## F-actin-capping protein subunit alpha-1 (CAPZA1) in Bos taurus

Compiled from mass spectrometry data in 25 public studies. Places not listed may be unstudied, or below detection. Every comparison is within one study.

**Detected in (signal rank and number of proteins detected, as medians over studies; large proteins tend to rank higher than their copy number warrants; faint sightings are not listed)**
- soft palate epithelial cells (Bos taurus with Foot-and-mouth disease virus) — no. 71 of 2400 (1 study)
- milk somatic cells — no. 150 of 1500 (1 study)
- granulosa cells — no. 320 of 4100 (1 study)
- liver — no. 140 of 720 (1 study)
- 4-6 cell embryo — no. 220 of 1600 (1 study)
- peripheral blood lymphocytes — no. 250 of 1900 (1 study)
- 8-12 cell embryo — no. 240 of 1600 (1 study)
- embryo — no. 260 of 1700 (1 study)
- corpus luteum — no. 270 of 1700 (1 study)
- testis — no. 480 of 4400 (1 study)
- submandibular gland — no. 420 of 3100 (1 study)
- blastocyst — no. 390 of 2200 (2 studies, 330 to 460)
- endometrial epithelial cells — no. 370 of 1700 (1 study)
- myoblasts — no. 660 of 4800 (1 study)
- cumulus cells — no. 440 of 2100 (1 study)
- rumen epithelium — no. 560 of 3000 (1 study)
- rumen wall — no. 290 of 560 (1 study)
- blood serum — no. 260 of 400 (1 study)
- arcuate nucleus — no. 930 of 4300 (1 study)
- kidney — no. 1000 of 5200 (1 study)
- oocytes — no. 500 of 840 (1 study)
- MDBK cells — no. 1100 of 3100 (1 study)
- MDBK cells (Bos taurus with Caprine alphaherpesvirus 1) — no. 1100 of 3100 (1 study)
- anterior pituitary — no. 1300 of 3800 (1 study)

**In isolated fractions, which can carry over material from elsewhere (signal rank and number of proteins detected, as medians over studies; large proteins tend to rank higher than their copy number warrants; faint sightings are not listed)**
- endometrium, decellularized extracellular matrix — no. 230 of 1900 (1 study)
- oviduct, decellularized extracellular matrix — no. 280 of 2500 (1 study)
- ovarian medulla, decellularized extracellular matrix — no. 260 of 2200 (1 study)
- ovarian cortex, decellularized extracellular matrix — no. 290 of 1900 (1 study)
- BL20 cells, extracellular vesicles (Bos taurus with Theileria annulata) — no. 190 of 810 (1 study)
- uterine fluid, extracellular vesicles — no. 410 of 2100 (1 study)
- heart, mitochondria — no. 560 of 3500 (1 study)